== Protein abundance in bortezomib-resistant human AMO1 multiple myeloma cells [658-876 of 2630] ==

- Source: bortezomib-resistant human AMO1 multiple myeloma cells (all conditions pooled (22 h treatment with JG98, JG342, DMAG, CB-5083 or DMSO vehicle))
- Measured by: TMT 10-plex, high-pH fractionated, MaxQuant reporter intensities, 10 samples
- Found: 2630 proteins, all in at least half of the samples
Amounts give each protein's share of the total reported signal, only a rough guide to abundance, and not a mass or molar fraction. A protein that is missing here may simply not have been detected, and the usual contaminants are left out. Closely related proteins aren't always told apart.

Hydroxyacyl-coenzyme A dehydrogenase, mitochondrial (HADH): 0.034%; ATPase inhibitor, mitochondrial (ATP5IF1): 0.034%; La-related protein 7 (LARP7): 0.034%; Splicing factor U2AF 65 kDa subunit (U2AF2): 0.034%; Protein SON (SON): 0.034%; Beta-2-microglobulin (B2M): 0.034%; ATP-dependent RNA helicase DDX18 (DDX18): 0.034%; Ribosomal RNA processing protein 1 homolog A (RRP1): 0.033%; SRA stem-loop-interacting RNA-binding protein, mitochondrial (SLIRP): 0.033%; G patch domain-containing protein 4 (GPATCH4): 0.033%; Histone H1.4 (H1-4): 0.033%; Large ribosomal subunit protein P2 (RPLP2): 0.033%; Cytochrome c oxidase subunit 7C, mitochondrial (COX7C): 0.033%; Sequestosome-1 (SQSTM1): 0.033%; Isoleucine--tRNA ligase, cytoplasmic (IARS1): 0.033%; Citrate synthase, mitochondrial (CS): 0.033%; Cold-inducible RNA-binding protein (CIRBP): 0.033%; DNA replication licensing factor MCM5 (MCM5): 0.033%; RNA-binding protein 28 (RBM28): 0.033%; Dynactin subunit 2 (DCTN2): 0.033%; MICOS complex subunit MIC19 (CHCHD3): 0.033%; Ras-related protein Rap-1A (RAP1A/RAP1B/RAP1BL): 0.033%; Aspartate--tRNA ligase, cytoplasmic (DARS1): 0.033%; Thymosin beta-4 (TMSB4X): 0.032%; Selenide, water dikinase 1 (SEPHS1): 0.032%; Small ribosomal subunit protein eS27 (RPS27): 0.032%; F-actin-capping protein subunit alpha-1 (CAPZA1): 0.032%; Cell growth-regulating nucleolar protein (LYAR): 0.032%; U2 small nuclear ribonucleoprotein B'' (SNRPB2): 0.032%.
Coiled-coil domain-containing protein 124 (CCDC124): 0.032%; Inositol 1,4,5-triphosphate receptor associated 2 (IRAG2): 0.032%; Exosome complex exonuclease RRP44 (DIS3): 0.032%; Ribosomal protein uL30-like (RPL7L1): 0.032%; ATP synthase F(0) complex subunit 8 (MT-ATP8): 0.031%; Protein Red (IK): 0.031%; Histidine--tRNA ligase, cytoplasmic (HARS1): 0.031%; Adenine phosphoribosyltransferase (APRT): 0.031%; Farnesyl pyrophosphate synthase (FDPS): 0.031%; Nucleoside diphosphate kinase A (NME1): 0.031%; Oxygen-dependent coproporphyrinogen-III oxidase, mitochondrial (CPOX): 0.031%; Spectrin beta chain, non-erythrocytic 1 (SPTBN1): 0.031%; Eukaryotic translation initiation factor 5 (EIF5): 0.031%; Transcriptional repressor protein YY1 (YY1): 0.031%; Nucleolar protein 16 (NOP16): 0.031%; Eukaryotic translation initiation factor 5B (EIF5B): 0.031%; Cullin-associated NEDD8-dissociated protein 1 (CAND1): 0.031%; Cytochrome c oxidase subunit 6B1 (COX6B1): 0.031%; SUMO-activating enzyme subunit 1 (SAE1): 0.031%; cAMP-dependent protein kinase type I-beta regulatory subunit (PRKAR1B): 0.031%; Acyl-coenzyme A thioesterase 13 (ACOT13): 0.03%; Cleavage and polyadenylation specificity factor subunit 5 (NUDT21): 0.03%; Protein SGT1 homolog (SUGT1): 0.03%; Glutamate dehydrogenase 1, mitochondrial (GLUD1/GLUD2): 0.03%; Protein phosphatase 1 regulatory subunit 7 (PPP1R7): 0.03%; HLA class II histocompatibility antigen, DR alpha chain (HLA-DRA): 0.03%; NAD(P)H dehydrogenase [quinone] 1 (NQO1): 0.03%; Membrane-associated progesterone receptor component 1 (PGRMC1): 0.03%; Charged multivesicular body protein 2b (CHMP2B): 0.03%.
Ubiquitin-conjugating enzyme E2 L3 (UBE2L3/UBE2L5): 0.03%; Serine/arginine-rich splicing factor 7 (SRSF7): 0.03%; Protein MIX23 (MIX23): 0.03%; YTH domain-containing protein 1 (YTHDC1): 0.03%; Triokinase/FMN cyclase (TKFC): 0.03%; Cytochrome c (CYCS): 0.03%; Arginine and glutamate-rich protein 1 (ARGLU1): 0.03%; Ubiquitin-fold modifier-conjugating enzyme 1 (UFC1): 0.03%; 28 kDa heat- and acid-stable phosphoprotein (PDAP1): 0.03%; Adenylosuccinate synthetase isozyme 2 (ADSS2): 0.03%; Small nuclear ribonucleoprotein G (SNRPG/SNRPGP15): 0.03%; GMP synthase [glutamine-hydrolyzing] (GMPS): 0.03%; Peroxiredoxin-5, mitochondrial (PRDX5): 0.03%; Enhancer of rudimentary homolog (ERH): 0.03%; RNA-binding protein FUS (FUS): 0.03%; Ribonuclease inhibitor (RNH1): 0.029%; Zinc finger RNA-binding protein (ZFR): 0.029%; Caspase-3 (CASP3): 0.029%; Tropomodulin-3 (TMOD3): 0.029%; Pre-mRNA-splicing factor RBM22 (RBM22): 0.029%; Transcription elongation factor SPT5 (SUPT5H): 0.029%; Small ribosomal subunit protein uS9m (MRPS9): 0.029%; Kinesin light chain 1 (KLC1): 0.029%; Selenoprotein H (SELENOH): 0.029%; Guanine nucleotide-binding protein G(s) subunit alpha isoforms XLas (GNAS): 0.029%; Small ribosomal subunit protein uS19 (RPS15): 0.029%; Histone H2B type 3-B (H2BC26): 0.029%; Ubiquitin-like protein NEDD8 (NEDD8): 0.029%; ATP synthase F(0) complex subunit e, mitochondrial (ATP5ME): 0.029%.
DNA replication complex GINS protein PSF3 (GINS3): 0.029%; Glutaminase kidney isoform, mitochondrial (GLS): 0.029%; Serine/arginine-rich splicing factor 10 (SRSF10): 0.029%; Calcium/calmodulin-dependent protein kinase type II subunit delta (CAMK2D): 0.029%; Vacuolar protein sorting-associated protein 4A (VPS4A): 0.028%; Succinate dehydrogenase [ubiquinone] iron-sulfur subunit, mitochondrial (SDHB): 0.028%; Splicing factor U2AF 35 kDa subunit (U2AF1): 0.028%; Cyclin-dependent kinase 1 (CDK1): 0.028%; Serine/arginine-rich splicing factor 4 (SRSF4): 0.028%; Muscleblind-like protein 1 (MBNL1): 0.028%; RNA polymerase-associated protein RTF1 homolog (RTF1): 0.028%; Coiled-coil domain-containing protein 12 (CCDC12): 0.028%; Small acidic protein (SMAP): 0.028%; Hexokinase-2 (HK2): 0.028%; Proteasome subunit beta type-6 (PSMB6): 0.028%; BAG family molecular chaperone regulator 2 (BAG2): 0.028%; Glutaredoxin-1 (GLRX): 0.028%; Eukaryotic translation initiation factor 3 subunit J (EIF3J): 0.028%; Coatomer subunit gamma-1 (COPG1): 0.028%; V-type proton ATPase catalytic subunit A (ATP6V1A): 0.028%; SUMO-conjugating enzyme UBC9 (UBE2I): 0.028%; Chromobox protein homolog 5 (CBX5): 0.028%; NSFL1 cofactor p47 (NSFL1C): 0.027%; FACT complex subunit SSRP1 (SSRP1): 0.027%; Ubiquitin-associated protein 2-like (UBAP2L): 0.027%; UV excision repair protein RAD23 homolog A (RAD23A): 0.027%; 26S proteasome non-ATPase regulatory subunit 1 (PSMD1): 0.027%; H/ACA ribonucleoprotein complex subunit 2 (NHP2): 0.027%; Serine/threonine-protein kinase OSR1 (OXSR1): 0.027%.
Alcohol dehydrogenase class-3 (ADH5): 0.027%; Elongation factor Ts, mitochondrial (TSFM): 0.027%; Acidic leucine-rich nuclear phosphoprotein 32 family member E (ANP32E): 0.027%; Exosome complex component 10 (EXOSC10): 0.027%; DNA repair protein XRCC1 (XRCC1): 0.027%; Protein dpy-30 homolog (DPY30): 0.027%; ATP-dependent RNA helicase DHX15 (DHX15): 0.027%; Flavin reductase (NADPH) (BLVRB): 0.027%; N-alpha-acetyltransferase 10 (NAA10): 0.027%; Delta-1-pyrroline-5-carboxylate synthase (ALDH18A1): 0.027%; Large ribosomal subunit protein mL51 (MRPL51): 0.027%; Cysteine--tRNA ligase, cytoplasmic (CARS1): 0.027%; Actin-related protein 2/3 complex subunit 1B (ARPC1B): 0.027%; Transcriptional repressor p66-beta (GATAD2B): 0.026%; Uncharacterized protein C11orf98 (C11orf98): 0.026%; Serine/threonine-protein kinase VRK1 (VRK1): 0.026%; ATP synthase F(1) complex subunit gamma, mitochondrial (ATP5F1C): 0.026%; 26S proteasome non-ATPase regulatory subunit 7 (PSMD7): 0.026%; Hydroxymethylglutaryl-CoA synthase, cytoplasmic (HMGCS1): 0.026%; Peptidyl-prolyl cis-trans isomerase FKBP1A (FKBP1A): 0.026%; Septin-6 (SEPTIN6): 0.026%; Phosphoribosylformylglycinamidine synthase (PFAS): 0.026%; Nucleolar complex protein 2 homolog (NOC2L): 0.026%; Ubiquitin-like domain-containing CTD phosphatase 1 (UBLCP1): 0.026%; 26S proteasome non-ATPase regulatory subunit 4 (PSMD4): 0.026%; MKI67 FHA domain-interacting nucleolar phosphoprotein (NIFK): 0.026%; Protein CDV3 homolog (CDV3): 0.026%; Cell cycle and apoptosis regulator protein 2 (CCAR2): 0.026%; Pre-mRNA-processing-splicing factor 8 (PRPF8): 0.026%.
Protein transport protein Sec31A (SEC31A): 0.026%; Thymosin beta-10 (TMSB10): 0.026%; Chromosome alignment-maintaining phosphoprotein 1 (CHAMP1): 0.026%; UDP-N-acetylhexosamine pyrophosphorylase (UAP1): 0.026%; DnaJ homolog subfamily B member 11 (DNAJB11): 0.026%; Polyglutamine-binding protein 1 (PQBP1): 0.026%; Spermatid perinuclear RNA-binding protein (STRBP): 0.026%; Prosaposin (PSAP): 0.026%; TAR DNA-binding protein 43 (TARDBP): 0.026%; Heat shock 70 kDa protein 4L (HSPA4L): 0.026%; Integrin-linked kinase-associated serine/threonine phosphatase 2C (ILKAP): 0.026%; Enhancer of mRNA-decapping protein 4 (EDC4): 0.026%; WD repeat and HMG-box DNA-binding protein 1 (WDHD1): 0.026%; PHD finger-like domain-containing protein 5A (PHF5A): 0.026%; Pyrroline-5-carboxylate reductase 1, mitochondrial (PYCR1): 0.025%; Alpha-centractin (ACTR1A): 0.025%; Serine/threonine-protein phosphatase 4 regulatory subunit 2 (PPP4R2): 0.025%; Platelet-activating factor acetylhydrolase IB subunit alpha1 (PAFAH1B3): 0.025%; DnaJ homolog subfamily C member 3 (DNAJC3): 0.025%; Small ribosomal subunit protein mS26 (MRPS26): 0.025%; Peptidyl-prolyl cis-trans isomerase H (PPIH): 0.025%; HBS1-like protein (HBS1L): 0.025%; Protein AATF (AATF): 0.025%; Pre-mRNA 3'-end-processing factor FIP1 (FIP1L1): 0.025%; Eukaryotic translation initiation factor 3 subunit G (EIF3G): 0.025%; Clathrin light chain B (CLTB): 0.025%; Zinc finger CCCH domain-containing protein 18 (ZC3H18): 0.025%; G patch domain-containing protein 11 (GPATCH11): 0.025%; STE20-like serine/threonine-protein kinase (SLK): 0.025%.
Ubiquitin-like protein 5 (UBL5): 0.025%; Radixin (RDX): 0.025%; ATP synthase F(0) complex subunit g, mitochondrial (ATP5MG): 0.025%; Ribosome production factor 2 homolog (RPF2): 0.025%; NADH dehydrogenase [ubiquinone] 1 alpha subcomplex subunit 7 (NDUFA7): 0.025%; PHD finger protein 6 (PHF6): 0.025%; Small ribosomal subunit protein uS11m (MRPS11): 0.025%; Eukaryotic translation initiation factor 2 subunit 1 (EIF2S1): 0.025%; E3 ubiquitin-protein ligase BRE1B (RNF40): 0.025%; Basigin (BSG): 0.025%; Phenylalanine--tRNA ligase alpha subunit (FARSA): 0.025%; Glutathione S-transferase omega-1 (GSTO1): 0.025%; Splicing factor 3A subunit 3 (SF3A3): 0.025%; PDZ and LIM domain protein 1 (PDLIM1): 0.024%; N-alpha-acetyltransferase 50 (NAA50): 0.024%; AH receptor-interacting protein (AIP): 0.024%; Large ribosomal subunit protein P1 (RPLP1): 0.024%; Serine-threonine kinase receptor-associated protein (STRAP): 0.024%; NADH dehydrogenase [ubiquinone] 1 alpha subcomplex subunit 5 (NDUFA5): 0.024%; UV excision repair protein RAD23 homolog B (RAD23B): 0.024%; RNA-binding protein 34 (RBM34): 0.024%; Condensin complex subunit 2 (NCAPH): 0.024%; Thioredoxin-like protein 1 (TXNL1): 0.024%; Medium-chain specific acyl-CoA dehydrogenase, mitochondrial (ACADM): 0.024%; Amidophosphoribosyltransferase (PPAT): 0.024%; Thymocyte nuclear protein 1 (THYN1): 0.024%; THUMP domain-containing protein 1 (THUMPD1): 0.024%; Nascent polypeptide-associated complex subunit alpha, muscle-specific form (NACA): 0.024%; Scaffold attachment factor B2 (SAFB2): 0.024%.
Pirin (PIR): 0.024%; 14 kDa phosphohistidine phosphatase (PHPT1): 0.024%; Methionine aminopeptidase 1 (METAP1): 0.024%; U4/U6 small nuclear ribonucleoprotein Prp31 (PRPF31): 0.024%; Gamma-soluble NSF attachment protein (NAPG): 0.024%; Protein S100-A11 (S100A11): 0.024%; Small nuclear ribonucleoprotein Sm D1 (SNRPD1): 0.024%; HLA class II histocompatibility antigen, DP beta 1 chain (HLA-DPB1): 0.024%; Omega-amidase NIT2 (NIT2): 0.024%; Extended synaptotagmin-1 (ESYT1): 0.024%; NADH dehydrogenase [ubiquinone] flavoprotein 2, mitochondrial (NDUFV2): 0.023%; U4/U6.U5 tri-snRNP-associated protein 1 (SART1): 0.023%; ATP-binding cassette sub-family F member 1 (ABCF1): 0.023%; Ribosome biogenesis regulatory protein homolog (RRS1): 0.023%; Double-strand-break repair protein rad21 homolog (RAD21): 0.023%; Nuclear factor NF-kappa-B p105 subunit (NFKB1): 0.023%.